Title: Proteins of unfractionated human blood serum by label-free shotgun proteomics

A small aliquot of human serum was digested directly with trypsin, without depletion or fractionation, and analysed by LC-MS/MS. It serves as the reference for a fractionation method that combines Triton X-114 phase separation with pH-dependent protein capture on nanodiamonds.

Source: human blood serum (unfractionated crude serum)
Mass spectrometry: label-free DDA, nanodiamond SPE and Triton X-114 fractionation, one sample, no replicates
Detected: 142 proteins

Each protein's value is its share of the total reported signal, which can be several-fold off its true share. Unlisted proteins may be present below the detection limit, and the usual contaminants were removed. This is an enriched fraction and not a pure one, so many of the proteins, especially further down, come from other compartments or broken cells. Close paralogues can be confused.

gene name,amount (ppm),known location
ALB,510000,secreted
IGHG1,57000,secreted and cell membrane
TF,52000,secreted
APOA1,34000,secreted
A2M,33000,secreted
P0DOX7,30000,secreted and cell membrane
C3,29000,secreted and cell surface
IGHA1,24000,secreted and cell membrane
HP,22000,secreted
IGHG2,21000,secreted and cell membrane
IGLC3,16000,secreted and cell membrane
SERPINA1,15000,secreted and endoplasmic reticulum
HPX,12000,secreted
TTR,12000,secreted and cytoplasm
IGHM,11000,secreted and cell membrane
APOB,9300,cytoplasm and secreted
C4A,7800,secreted and synapse
IGHG3,6800,secreted and cell membrane
APOA2,6500,secreted
GC,6200,secreted
CP,5700,secreted
ORM1,4100,secreted
IGKC,4000,secreted and cell membrane
CFH,3700,secreted
IGHG4,3500,secreted and cell membrane
FN1,3200,secreted and extracellular space
ITIH2,3100,secreted
F2,3100,secreted and extracellular space
AHSG,3100,secreted
SERPINA3,2600,secreted
A1BG,2300,secreted
PLG,2200,secreted
ITIH1,2200,secreted
ITIH4,2100,secreted
APOH,2000,secreted
KNG1,1900,secreted and extracellular space
APOA4,1800,secreted
C4BPA,1700,secreted
IGKV3-20,1700,secreted and cell membrane
CFB,1700,secreted and cell surface
SERPINC1,1500,secreted and extracellular space
P0DOX2,1500,secreted and cell membrane
ORM2,1400,secreted
SERPING1,1200,secreted
CD5L,1200,secreted and cytoplasm
IGKV2-30,1200,secreted and cell membrane
VTN,1100,secreted and extracellular space
IGKV4-1,1000,secreted and cell membrane
GSN,950,cytoplasm and cytoskeleton
IGLV1-47/IGLV1-44,940,secreted and cell membrane
HRG,930,secreted
AMBP,920,secreted and endoplasmic reticulum
APOC3,910,secreted
CLU,910,secreted and cytoplasm
IGLL5/IGLC1,850,secreted and cell membrane
JCHAIN,800,secreted
HBA1,780,
IGKV3-11/IGKV3D-11,760,secreted and cell membrane
AGT,740,secreted
PON1,660,secreted and extracellular space
APCS,650,secreted
RBP4,610,secreted
HBB,600,
AFM,550,secreted
AZGP1,520,secreted
IGLV3-21/IGLV3-9,460,secreted and cell membrane
APOE,460,secreted and extracellular space
APOD,460,secreted
PPBP,440,secreted
IGHV4-38-2/IGHV4-30-4/IGHV4-61/…,430,secreted and cell membrane
C1QC,400,secreted and cell surface
SERPIND1,300,
CFI,300,secreted and extracellular space
PGLYRP2,290,secreted and membrane
IGKV3-15/IGKV3D-7,290,secreted and cell membrane
IGKV1-8/IGKV1-9/IGKV1-27,280,secreted and cell membrane
IGHV1-3,260,secreted and cell membrane
APOC1,250,secreted
HPR,250,secreted
C1R,240,secreted and cell surface
APOC2,240,secreted
C5,240,secreted and target cell membrane
C9,230,secreted and target cell membrane
C4B,230,secreted and synapse
CPN2,230,secreted
IGHV6-1,220,secreted and cell membrane
IGHV3-7/IGHV3-21/IGHV3-48/…,220,secreted and cell membrane
IGHV5-51,210,secreted and cell membrane
C1QB,200,secreted and cell surface
LRG1,180,secreted
IGFALS,180,secreted and extracellular space
F12,170,secreted
IGHV3-23,170,secreted and cell membrane
SERPINF2,160,secreted
IGHV1-18,160,secreted and cell membrane
PROS1,150,secreted
C7,150,secreted and target cell membrane
IGKV1-33/IGKV1D-33,140,secreted and cell membrane
KLKB1,140,secreted
PF4,130,secreted
C8G,120,secreted and target cell membrane
IGKV1-17,120,secreted and cell membrane
C6,110,secreted and target cell membrane
IGHV3-49,110,secreted and cell membrane
FCN3,85,secreted
LUM,80,secreted and extracellular space
C1S,78,secreted and cell surface
SERPINA6,78,secreted
CFHR1,76,secreted
SERPINF1,75,secreted and melanosome
APOL1,69,secreted
IGLV7-43/IGLV7-46,64,secreted and cell membrane
IGHV3-72,56,secreted and cell membrane
SERPINA4,54,secreted
APOM,52,secreted
SERPINA7,49,secreted
ATRN,46,cell membrane and secreted
FBLN1,46,secreted and extracellular space
CLEC3B,40,secreted
APOF,36,secreted
IGLV8-61,33,secreted and cell membrane
F9,29,secreted
C1QA,28,secreted and cell surface
IGLV1-40,26,secreted and cell membrane
F10,26,secreted
IGLV3-10,25,secreted and cell membrane
IGKV6D-21,23,secreted and cell membrane
F13B,21,secreted
IGLV5-45/IGLV5-39,20,secreted and cell membrane
IGHV3-15,17,secreted and cell membrane
GPLD1,16,secreted
IGLV3-27,14,secreted and cell membrane
LGALS3BP,14,secreted and extracellular space
SELENOP,9.9,secreted
SHBG,7.4,secreted
B2M,7.2,secreted and cell surface
ITIH3,5.8,secreted
F11,4.8,secreted
HGFAC,2.4,secreted
FETUB,2.3,secreted
TGFBI,2.2,secreted and extracellular space
IGLV4-69,0.79,secreted and cell membrane

Albumin leads by a wide margin, followed by immunoglobulin G heavy chain, serotransferrin, apolipoprotein A-I, alpha-2-macroglobulin, immunoglobulin kappa light chain and complement C3. These are the classic high-abundance plasma proteins that mask scarcer ones when serum is analysed without fractionation.